OLE1 (Acyl-CoA desaturase 1), Saccharomyces cerevisiae

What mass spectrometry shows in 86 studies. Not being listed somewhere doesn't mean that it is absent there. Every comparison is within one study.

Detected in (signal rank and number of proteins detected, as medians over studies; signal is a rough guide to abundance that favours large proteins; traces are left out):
- cultured cells; rank 730 of 3200 (72 studies, middle half 540 to 950)
- meiotic cells; rank 1000 of 2600 (1 study)

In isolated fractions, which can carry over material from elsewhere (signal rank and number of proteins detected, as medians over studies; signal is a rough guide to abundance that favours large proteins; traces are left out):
- cultured cells, ER membranes, Elo3 immunoisolation; rank 51 of 2100 (1 study)
- cultured cells, vacuolar membrane; rank 75 of 2600 (1 study)
- cultured cells, ER membranes, Rtn1 immunoisolation; rank 62 of 1600 (1 study)
- cultured cells, 6,000 g pellet; rank 170 of 4000 (1 study)
- cultured cells, 3,000 g pellet; rank 270 of 3900 (1 study)
- cultured cells, 12,000 g pellet; rank 260 of 3600 (1 study)
- cultured cells, ribosomes; rank 200 of 1900 (1 study)
- cultured cells, 1,000 g pellet; rank 280 of 3900 (1 study)
- cultured cells, carbonate-washed membranes; rank 260 of 2900 (1 study)
- cultured cells, nucleus; rank 300 of 3400 (2 studies, 210 to 390)
- cultured cells, insoluble fraction; rank 300 of 3000 (2 studies, 280 to 320)
- cultured cells, chromatin; rank 460 of 4300 (2 studies, 300 to 630)
- cultured cells, mitochondria; rank 410 of 3000 (3 studies, 200 to 790)
- cultured cells, 24,000 g pellet; rank 580 of 3400 (1 study)
- cultured cells, soluble fraction; rank 440 of 1800 (1 study)
- cultured cells, crude membranes; rank 860 of 3500 (1 study)

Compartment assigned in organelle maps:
- endoplasmic reticulum; yeast cells

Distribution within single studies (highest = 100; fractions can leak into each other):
- fractions of cultured cells: ER membranes, Rtn1 immunoisolation 100, carbonate-washed membranes 17, crude membranes 6, whole 2
- fractions of cultured cells: 6,000 g pellet 100, 3,000 g pellet 77, 1,000 g pellet 67, 12,000 g pellet 48, down to 78,000 g pellet 1

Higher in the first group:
- Saccharomyces cerevisiae bioethanol strain Ethanol Red grown in anaerobic glucose-limited chemostats; 12 °C vs 30 °C: 21x (n=3)
- Saccharomyces cerevisiae W303-derived yeast cells; atg13 pho81 double deletion vs wild type, both under nitrogen starvation: 1.8x (n=3)

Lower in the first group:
- wild-type Saccharomyces cerevisiae cells grown in SCD medium; tunicamycin (4 h) vs untreated: 2.2x (n=4)
- wild-type Saccharomyces cerevisiae cells grown in SCD medium; tunicamycin (4 h) vs untreated, in rpn4 deletion cells: 2x (n=4)
- Saccharomyces cerevisiae cells grown in synthetic complete glucose medium; ups1Δ vs wild type: 1.6x (n=4)
- chromatin fraction of alpha-factor G1-arrested Saccharomyces cerevisiae cells; Zeocin vs untreated, in wild-type cells: 1.5x (n=3)
- ymr1∆ inp53∆ mutant Saccharomyces cerevisiae cells; tryptophan-lacking vs tryptophan-containing medium, both in hydroxyurea: 1.9x (n=3)
- Saccharomyces cerevisiae cells; 37 °C for 60 min vs 25 °C, Hsf1-depleted Msn2/4-deleted cells: 2.4x (n=3)
- diploid SK1 budding yeast cells; 10 h vs 0 h in sporulation medium: 1.8x (n=3)
- Saccharomyces cerevisiae BY4741 cells; 2 h glycerol at 37°C vs glucose, wild type: 2.4x (n=4)
- clarified lysate of Saccharomyces cerevisiae BY4742 cells from log-phase culture; desiccated and rehydrated soluble fraction vs total lysate: 5.9x (n=3)
- whole-cell homogenate of Saccharomyces cerevisiae (strain SSY122) cells grown in SCD medium; 8 mM DTT (2 h) vs untreated: 1.7x (n=3)
- whole-cell homogenate of Saccharomyces cerevisiae (strain SSY122) cells grown in SCD medium; 2 ug/ml tunicamycin (3 h) vs untreated: 1.7x (n=3)
- whole cells of Saccharomyces cerevisiae strain BY4741; oleate vs glucose as carbon source: quantified only in glucose (n=4)
- haploid Saccharomyces cerevisiae cells grown in SCD medium; glucose starvation in SC medium for 20 h vs exponential growth in glucose medium: 1.9x (n=4)
- haploid Saccharomyces cerevisiae cells grown in SCD medium; prior heat shock vs no heat shock, 20 h glucose starvation: 2.8x (n=4)

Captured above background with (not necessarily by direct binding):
- anti-ALFA pull-downs from Saccharomyces cerevisiae cells; ALFA-tagged Lcb1 pull-down vs untagged control pull-down: 2.5x (n=3)
- anti-V5 pull-downs of V5-Pdr3 from W303 yeast cells vs anti-V5 pull-downs from W303 yeast cells (no V5 tag control); V5-Pdr3 pull-down vs untagged control, both under import stress: 3x (n=2)

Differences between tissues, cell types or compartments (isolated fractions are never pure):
- Saccharomyces cerevisiae cells expressing Elo3 bait grown in SCD complete medium; Elo3-isolated ER membranes vs whole cell lysate: 26x higher (n=3)
- Saccharomyces cerevisiae cells expressing Rtn1 bait grown in SCD complete medium; Rtn1-isolated ER membranes vs whole cell lysate: 22x higher (n=3)